**Saccharomyces cerevisiae CAK1 (Serine/threonine-protein kinase CAK1)**

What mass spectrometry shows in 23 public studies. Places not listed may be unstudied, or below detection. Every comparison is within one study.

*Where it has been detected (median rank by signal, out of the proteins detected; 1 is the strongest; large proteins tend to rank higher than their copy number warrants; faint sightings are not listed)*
• cultured cells; rank 2000 of 3800 (20 studies, middle half 1300 to 2500)

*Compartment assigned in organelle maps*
• cytosol; yeast cells

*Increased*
• tunicamycin (4 h) vs untreated, in wild-type Saccharomyces cerevisiae cells grown in SCD medium: 3.8x (n=4)
• tunicamycin (4 h) vs untreated, in rpn4 deletion cells, in wild-type Saccharomyces cerevisiae cells grown in SCD medium: 1.9x (n=4)
• 37 °C for 30 min then recovery at 25 °C vs 25 °C, in soluble fraction of Saccharomyces cerevisiae cultures: 3.8x (n=3)
• desiccated and rehydrated soluble fraction vs total lysate, in clarified lysate of Saccharomyces cerevisiae BY4742 cells from log-phase culture: 1.6x (n=3)

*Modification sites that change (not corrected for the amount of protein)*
• S205 phosphorylation (P43568): nitrogen starvation vs exponential growth, wild type, in Saccharomyces cerevisiae wild-type cells grown in synthetic dextrose complete medium: 1.5x higher (n=6)